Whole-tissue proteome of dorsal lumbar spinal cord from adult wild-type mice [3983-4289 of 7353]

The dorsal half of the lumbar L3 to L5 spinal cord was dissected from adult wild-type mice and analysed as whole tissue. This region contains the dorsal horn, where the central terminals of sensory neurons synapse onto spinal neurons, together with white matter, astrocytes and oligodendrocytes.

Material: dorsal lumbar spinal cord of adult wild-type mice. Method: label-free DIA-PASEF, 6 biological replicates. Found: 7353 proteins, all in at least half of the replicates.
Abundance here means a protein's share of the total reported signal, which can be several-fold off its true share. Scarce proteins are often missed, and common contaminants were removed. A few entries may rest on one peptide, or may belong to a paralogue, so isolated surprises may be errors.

symbol	name	abundance (ppm)	found_in
Oxnad1	Oxidoreductase NAD-binding domain-containing protein 1	25	6/6
Ldlr	Low-density lipoprotein receptor	25	6/6
Dnajb14	DnaJ homolog subfamily B member 14	25	6/6
Fv1	Friend virus susceptibility protein 1	24	6/6
Stau1	Double-stranded RNA-binding protein Staufen homolog 1	24	6/6
Cdh24	Cadherin-24	24	5/6
Taok1	Serine/threonine-protein kinase TAO1	24	6/6
Eif2b5	Translation initiation factor eIF2B subunit epsilon	24	6/6
Armcx3	Armadillo repeat-containing X-linked protein 3	24	6/6
Ate1	Arginyl-tRNA--protein transferase 1	24	6/6
Tmem63b	Mechanosensitive cation channel TMEM63B	24	6/6
Gng12	Guanine nucleotide-binding protein G(I)/G(S)/G(O) subunit gamma-12	24	6/6
Lmf1	Lipase maturation factor 1	24	6/6
Tyro3	Tyrosine-protein kinase receptor TYRO3	24	6/6
Zdhhc20	Palmitoyltransferase ZDHHC20	24	6/6
Apbb1	Amyloid beta precursor protein binding family B member 1	24	6/6
Carmil1	F-actin-uncapping protein LRRC16A	24	6/6
Sf3b5	Splicing factor 3B subunit 5	24	6/6
Pnpla6	Patatin-like phospholipase domain-containing protein 6	24	6/6
Agtpbp1	Cytosolic carboxypeptidase 1	24	6/6
Cpsf6	Cleavage and polyadenylation specificity factor subunit 6	24	6/6
Ralbp1	RalA-binding protein 1	24	6/6
Ddhd1	Phospholipase DDHD1	24	6/6
Tmem63a	Mechanosensitive cation channel TMEM63A	24	6/6
Apoa4	Apolipoprotein A-IV	24	6/6
Spcs3	Signal peptidase complex subunit 3	24	6/6
Gkap1	G kinase-anchoring protein 1	24	6/6
Dis3l2	DIS3-like exonuclease 2	24	6/6
Lrrc1/Scrib	Leucine-rich repeat-containing protein 1	24	6/6
Lpcat2	Lysophosphatidylcholine acyltransferase 2	24	6/6
Ago2	Protein argonaute-2	24	6/6
Slc8a3	Sodium/calcium exchanger 3	24	6/6
Arl2bp	ADP-ribosylation factor-like protein 2-binding protein	24	6/6
Mrpl11	Large ribosomal subunit protein uL11m	24	6/6
Pcsk1	Neuroendocrine convertase 1	24	6/6
Znf207	BUB3-interacting and GLEBS motif-containing protein ZNF207	24	6/6
Cbfb	Core-binding factor subunit beta	24	6/6
Cwc15	Spliceosome-associated protein CWC15 homolog	24	6/6
Cttnbp2	Cortactin-binding protein 2	24	6/6
Necab1	N-terminal EF-hand calcium-binding protein 1	24	6/6
Phkb	Phosphorylase b kinase regulatory subunit beta	24	6/6
Pld2	Phospholipase D2	24	6/6
Tdrp	Testis development-related protein	24	6/6
Apba2	Amyloid-beta A4 precursor protein-binding family A member 2	24	6/6
Ei24	Etoposide-induced protein 2.4	24	6/6
Camk4	Calcium/calmodulin-dependent protein kinase type IV	24	6/6
Rtf1	RNA polymerase-associated protein RTF1 homolog	24	6/6
Exoc6b	Exocyst complex component 6B	24	6/6
Tpd52l1	Tumor protein D53	24	6/6
Arhgef10	Rho guanine nucleotide exchange factor 10	24	6/6
Stx2	Syntaxin-2	24	6/6
Lama4	Laminin subunit alpha-4	24	6/6
Ostc	Oligosaccharyltransferase complex subunit OSTC	24	6/6
Grsf1	G-rich sequence factor 1	24	6/6
Tmem229a	Transmembrane protein 229A	24	6/6
P2rx7	P2X purinoceptor 7	24	6/6
Khk	Ketohexokinase	24	6/6
Fbxl16	F-box/LRR-repeat protein 16	24	6/6
Mapk11	Mitogen-activated protein kinase 11	24	6/6
Slc12a9	Solute carrier family 12 member 9	24	6/6
Tubgcp3	Gamma-tubulin complex component 3	24	6/6
Urm1	Ubiquitin-related modifier 1	24	6/6
Tbcel	Tubulin-specific chaperone cofactor E-like protein	24	6/6
Mrpl48	Large ribosomal subunit protein mL48	24	6/6
Uevld	Ubiquitin-conjugating enzyme E2 variant 3	24	6/6
Znf638	Zinc finger protein 638	24	6/6
Psme3	Proteasome activator complex subunit 3	24	6/6
Cd99l2	CD99 antigen-like protein 2	24	6/6
Ndufaf6	NADH dehydrogenase (ubiquinone) complex I, assembly factor 6	24	6/6
Bace1	Beta-secretase 1	24	6/6
Camlg	Guided entry of tail-anchored proteins factor CAMLG	24	6/6
Usp10	Ubiquitin carboxyl-terminal hydrolase 10	24	6/6
Slc38a1	Sodium-coupled neutral amino acid symporter 1	24	6/6
Osbpl9	Oxysterol-binding protein-related protein 9	24	6/6
Mast1	Microtubule-associated serine/threonine-protein kinase 1	24	6/6
Ehhadh	Peroxisomal bifunctional enzyme	23	6/6
Arl6	ADP-ribosylation factor-like protein 6	23	6/6
Thrap3	Thyroid hormone receptor-associated protein 3	23	6/6
Prom1	Prominin-1	23	6/6
Slc6a15/Slc6a17	Sodium-dependent neutral amino acid transporter B(0)AT2	23	6/6
Cobll1	Cordon-bleu protein-like 1	23	6/6
Tmem256	Transmembrane protein 256	23	5/6
Nipal3	NIPA-like protein 3	23	6/6
Cers1	Ceramide synthase 1	23	6/6
Amn1	Protein AMN1 homolog	23	6/6
Tut7	Terminal uridylyltransferase 7	23	6/6
Map2k3/Map2k6	Dual specificity mitogen-activated protein kinase kinase 3	23	6/6
Ppfibp2	Liprin-beta-2	23	6/6
C1qtnf4	Complement C1q tumor necrosis factor-related protein 4	23	6/6
Prrt1	Proline-rich transmembrane protein 1	23	6/6
Lsm14a	Protein LSM14 homolog A	23	6/6
Pcsk2	Neuroendocrine convertase 2	23	6/6
Cbarp	Voltage-dependent calcium channel beta subunit-associated regulatory protein	23	6/6
Spg7	Mitochondrial inner membrane m-AAA protease component paraplegin	23	6/6
Slc25a15	Mitochondrial ornithine transporter 1	23	6/6
Snrpe	Small nuclear ribonucleoprotein E	23	6/6
Zfyve19	Abscission/NoCut checkpoint regulator	23	6/6
Exd2	Exonuclease 3'-5' domain-containing protein 2	23	6/6
Aurkaip1	Small ribosomal subunit protein mS38	23	6/6
Clcn6	H(+)/Cl(-) exchange transporter 6	23	6/6
Wasf2	Actin-binding protein WASF2	23	6/6
Parl	Presenilin-associated rhomboid-like protein, mitochondrial	23	6/6
Gfod1	Glucose-fructose oxidoreductase domain-containing protein 1	23	6/6
Lsm6	U6 snRNA-associated Sm-like protein LSm6	23	6/6
Pter	N-acetyltaurine hydrolase	23	6/6
Commd9	COMM domain-containing protein 9	23	6/6
Glb1	Beta-galactosidase	23	6/6
Maco1	Macoilin	23	6/6
TMEM229B	Transmembrane protein 229B	23	5/6
Ace2	Angiotensin-converting enzyme 2	23	6/6
Rell2	RELT-like protein 2	23	6/6
Kcnj6	G protein-activated inward rectifier potassium channel 2	23	6/6
Clpx	ATP-dependent clpX-like chaperone, mitochondrial	23	6/6
Gpx3	Glutathione peroxidase 3	23	6/6
Dtx3	Probable E3 ubiquitin-protein ligase DTX3	23	6/6
Grin2d	Glutamate receptor ionotropic, NMDA 2D	23	6/6
Fstl1	Follistatin-related protein 1	23	6/6
Rbfox3	RNA binding protein fox-1 homolog 3	23	6/6
Tmem230	Transmembrane protein 230	23	6/6
Cog6	Conserved oligomeric Golgi complex subunit 6	23	6/6
Ppcs	Phosphopantothenate--cysteine ligase	23	6/6
Ddx24	ATP-dependent RNA helicase DDX24	23	6/6
Alpl	Alkaline phosphatase, tissue-nonspecific isozyme	23	6/6
Dock10	Dedicator of cytokinesis protein 10	23	6/6
Mtmr10	Myotubularin-related protein 10	23	6/6
Dusp28	Dual specificity phosphatase 28	23	6/6
Vps37c	Vacuolar protein sorting-associated protein 37C	23	6/6
Dtd2	D-aminoacyl-tRNA deacylase 2	23	6/6
Hspa13	Heat shock 70 kDa protein 13	23	6/6
Pwp1	Periodic tryptophan protein 1 homolog	23	6/6
Gpaa1	GPI-anchor transamidase component GPAA1	23	6/6
Gnb3	Guanine nucleotide-binding protein G(I)/G(S)/G(T) subunit beta-3	23	5/6
Nxn	Nucleoredoxin	23	6/6
Sema4a	Semaphorin-4A	23	6/6
Nanp	N-acylneuraminate-9-phosphatase	23	6/6
Tmlhe	Trimethyllysine dioxygenase, mitochondrial	23	6/6
Dock11	Dedicator of cytokinesis protein 11	23	6/6
Naa25	N-alpha-acetyltransferase 25, NatB auxiliary subunit	23	6/6
Fads6	Fatty acid desaturase 6	23	6/6
Fut8	Alpha-(1,6)-fucosyltransferase	23	6/6
Reps1	RalBP1-associated Eps domain-containing protein 1	23	6/6
Ramp1	Receptor activity-modifying protein 1	23	6/6
C1qtnf5	Complement C1q tumor necrosis factor-related protein 5	23	6/6
Ntmt1	N-terminal Xaa-Pro-Lys N-methyltransferase 1	23	6/6
Cacng8	Voltage-dependent calcium channel gamma-8 subunit	23	6/6
Magi3	Membrane-associated guanylate kinase, WW and PDZ domain-containing protein 3	23	6/6
Scly	Selenocysteine lyase	23	6/6
Aktip	AKT-interacting protein	23	6/6
Smim13	Small integral membrane protein 13	23	5/6
Lsm7	U6 snRNA-associated Sm-like protein LSm7	23	6/6
Gosr1	Golgi SNAP receptor complex member 1	23	6/6
Tspyl4	Testis-specific Y-encoded-like protein 4	23	6/6
Fgfr1op2	FGFR1 oncogene partner 2 homolog	23	6/6
Mrpl15	Large ribosomal subunit protein uL15m	23	6/6
Tbc1d23	TBC1 domain family member 23	23	6/6
Rmc1	Regulator of MON1-CCZ1 complex	23	6/6
Ncoa7	Nuclear receptor coactivator 7	23	6/6
Mxra7	Matrix-remodeling-associated protein 7	23	6/6
Hoxb6/Hoxb8/Hoxb9	Homeobox protein Hox-B6	23	6/6
Tpcn1	Two pore calcium channel protein 1	23	6/6
Kcnj16	Inward rectifier potassium channel 16	23	6/6
Gspt2	Eukaryotic peptide chain release factor GTP-binding subunit ERF3B	23	6/6
Bag3	BAG family molecular chaperone regulator 3	22	6/6
Egfr	Epidermal growth factor receptor	22	6/6
Mid1ip1	Mid1-interacting protein 1	22	6/6
Tmod1	Tropomodulin-1	22	6/6
Ppp1r18	Phostensin	22	6/6
Vps41	Vacuolar protein sorting-associated protein 41 homolog	22	6/6
Gne	Bifunctional UDP-N-acetylglucosamine 2-epimerase/N-acetylmannosamine kinase	22	6/6
Pigs	GPI-anchor transamidase component PIGS	22	6/6
Osbpl10/Osbpl11	Oxysterol-binding protein-related protein 10	22	6/6
Mrps25	Small ribosomal subunit protein mS25	22	6/6
Wdr26	WD repeat-containing protein 26	22	6/6
Tmprss13	Transmembrane protease serine 13	22	6/6
Tp53bp1	TP53-binding protein 1	22	6/6
Gas2	Growth arrest-specific protein 2	22	6/6
Scn8a	Sodium channel protein type 8 subunit alpha	22	6/6
C2cd4c	C2 calcium-dependent domain-containing protein 4C	22	6/6
Dock5	Dedicator of cytokinesis protein 5	22	6/6
Dop1a	Protein DOP1A	22	6/6
Klhl22	Kelch-like protein 22	22	6/6
Armc8	Armadillo repeat-containing protein 8	22	6/6
Ciao1	Probable cytosolic iron-sulfur protein assembly protein CIAO1	22	6/6
Scrib	Protein scribble homolog	22	6/6
Pnck	Calcium/calmodulin-dependent protein kinase type 1B	22	6/6
Ssrp1	FACT complex subunit SSRP1	22	6/6
Slc15a2	Solute carrier family 15 member 2	22	6/6
Rbm45	RNA-binding protein 45	22	4/6
Ddhd2	Triacylglycerol hydrolase DDHD2	22	6/6
Snapin	SNARE-associated protein Snapin	22	6/6
Rabl3	Rab-like protein 3	22	6/6
Cd2ap	CD2-associated protein	22	6/6
Ano10	Anoctamin-10	22	6/6
Atrx	Transcriptional regulator ATRX	22	6/6
Plin4	Perilipin-4	22	6/6
Prpf6	Pre-mRNA-processing factor 6	22	6/6
Nolc1	Nucleolar and coiled-body phosphoprotein 1	22	6/6
Arhgap17	Rho GTPase-activating protein 17	22	6/6
Snx15	Sorting nexin-15	22	6/6
Arhgap27	Rho GTPase-activating protein 27	22	6/6
Myo1c	Unconventional myosin-Ic	22	6/6
Rdh5	Retinol dehydrogenase 5	22	6/6
Cep41	Centrosomal protein of 41 kDa	22	6/6
Atg16l1	Autophagy-related protein 16-1	22	6/6
Zdhhc5	Palmitoyltransferase ZDHHC5	22	6/6
Chn1	N-chimaerin	22	6/6
Zbtb8os	Protein archease	22	5/6
Ptcd3	Small ribosomal subunit protein mS39	22	6/6
Ddx46	Probable ATP-dependent RNA helicase DDX46	22	6/6
Chid1	Chitinase domain-containing protein 1	22	6/6
Cdc16	Cell division cycle protein 16 homolog	22	6/6
Zyg11b	Protein zyg-11 homolog B	22	6/6
Akap5	A-kinase anchor protein 5	22	6/6
Babam1	BRISC and BRCA1-A complex member 1	22	6/6
Qpct	Glutaminyl-peptide cyclotransferase	22	6/6
Npepl1	Probable aminopeptidase NPEPL1	22	6/6
Bid	BH3-interacting domain death agonist	22	6/6
Pttg1ip	Pituitary tumor-transforming gene 1 protein-interacting protein	22	6/6
Ntrk3	NT-3 growth factor receptor	22	6/6
Homer3	Homer protein homolog 3	22	6/6
Slc7a8	Large neutral amino acids transporter small subunit 2	22	6/6
Astn2	Astrotactin-2	22	6/6
Cstf3	Cleavage stimulation factor subunit 3	22	6/6
Steap2	Metalloreductase STEAP2	22	6/6
Parp1	Poly [ADP-ribose] polymerase 1	22	6/6
Slc7a11	Cystine/glutamate transporter	22	6/6
Stac2	SH3 and cysteine-rich domain-containing protein 2	22	6/6
Sybu	Syntabulin	22	6/6
Commd4	COMM domain-containing protein 4	22	6/6
Spon1	Spondin-1	22	6/6
Nudt14	Uridine diphosphate glucose pyrophosphatase NUDT14	22	6/6
Lpcat4	Lysophospholipid acyltransferase LPCAT4	22	6/6
Meak7	MTOR-associated protein MEAK7	22	6/6
Ssr2	Translocon-associated protein subunit beta	22	6/6
Bcl2l2	Bcl-2-like protein 2	22	6/6
Rab28	Ras-related protein Rab-28	22	6/6
Grm1	Metabotropic glutamate receptor 1	22	6/6
Arhgef2	Rho guanine nucleotide exchange factor 2	22	6/6
Rnf7	RING-box protein 2	22	6/6
Wdr20	WD repeat-containing protein 20	22	6/6
Usp12/Usp46	Ubiquitin carboxyl-terminal hydrolase 12	22	6/6
Myo9a	Unconventional myosin-IXa	22	6/6
Cast	Calpastatin	22	6/6
Pgm2	Phosphopentomutase	22	6/6
Fyttd1	UAP56-interacting factor	22	6/6
Timp2	Metalloproteinase inhibitor 2	21	6/6
Sipa1l2	Signal-induced proliferation-associated 1-like protein 2	21	6/6
Sf3b4	Splicing factor 3B subunit 4	21	6/6
Rcan1	Calcipressin-1	21	6/6
Dis3	Exosome complex exonuclease RRP44	21	6/6
Maged1	Melanoma-associated antigen D1	21	6/6
Tle5	TLE family member 5	21	6/6
Chac2	Putative glutathione-specific gamma-glutamylcyclotransferase 2	21	6/6
Pnn	Pinin	21	6/6
Dnajc16	DnaJ homolog subfamily C member 16	21	6/6
Lgals8	Galectin-8	21	6/6
Trim46	Tripartite motif-containing protein 46	21	6/6
Dnajc10	DnaJ homolog subfamily C member 10	21	6/6
Shisa6	Protein shisa-6	21	6/6
U2surp	U2 snRNP-associated SURP motif-containing protein	21	6/6
Dlgap1	Disks large-associated protein 1	21	6/6
Slc6a8	Sodium- and chloride-dependent creatine transporter 1	21	6/6
Aplp2	Amyloid beta precursor like protein 2	21	6/6
Exoc3l4	Exocyst complex component 3-like protein 4	21	6/6
Sntb1	Beta-1-syntrophin	21	6/6
Mrps12	Small ribosomal subunit protein uS12m	21	6/6
Itpk1	Inositol-tetrakisphosphate 1-kinase	21	6/6
Ptpn5	Tyrosine-protein phosphatase non-receptor type 5	21	6/6
Stk25	Serine/threonine-protein kinase 25	21	6/6
Far1	Fatty acyl-CoA reductase 1	21	6/6
Mios	GATOR2 complex protein MIOS	21	6/6
Synrg	Synergin gamma	21	6/6
Rab9a	Ras-related protein Rab-9A	21	6/6
Rab11fip2	Rab11 family-interacting protein 2	21	6/6
Heatr5b	HEAT repeat-containing protein 5B	21	6/6
Tmem70	Transmembrane protein 70, mitochondrial	21	6/6
Retreg3	Reticulophagy regulator 3	21	6/6
Ppox	Protoporphyrinogen oxidase	21	6/6
Dab1	Disabled homolog 1	21	5/6
Tph2	Tryptophan 5-hydroxylase 2	21	6/6
Kcmf1	E3 ubiquitin-protein ligase KCMF1	21	6/6
Pi4k2a	Phosphatidylinositol 4-kinase type 2-alpha	21	6/6
Mycbp2	E3 ubiquitin-protein ligase MYCBP2	21	6/6
Qrsl1	Glutamyl-tRNA(Gln) amidotransferase subunit A, mitochondrial	21	6/6
Ttl	Tubulin--tyrosine ligase	21	6/6
Slc25a19	Mitochondrial thiamine pyrophosphate carrier	21	6/6
Son	Protein SON	21	6/6
Papola	Poly(A) polymerase alpha	21	6/6
N6amt1		21	6/6
Clmn	Calmin	21	6/6
Cnpy3	Protein canopy homolog 3	21	6/6
Ptgfrn	Prostaglandin F2 receptor negative regulator	21	6/6
Gca	Grancalcin	21	6/6
Nup35	Nucleoporin NUP35	21	6/6
Lmcd1	LIM and cysteine-rich domains protein 1	21	6/6
Dr1	Protein Dr1	21	6/6
Matk	Megakaryocyte-associated tyrosine-protein kinase	21	6/6
Ranbp9	Ran-binding protein 9	21	6/6
Prkcq	Protein kinase C theta type	21	6/6
Zg16	Zymogen granule membrane protein 16	21	6/6
Banf1	Barrier-to-autointegration factor	21	6/6
Mrpl27	Large ribosomal subunit protein bL27m	21	6/6
Eif2ak2	Interferon-induced, double-stranded RNA-activated protein kinase	21	6/6
Hmg20a	High mobility group protein 20A	21	6/6
Tcf25	Ribosome quality control complex subunit TCF25	21	6/6
Mtm1	Myotubularin	21	6/6
Pigt	GPI-anchor transamidase component PIGT	21	6/6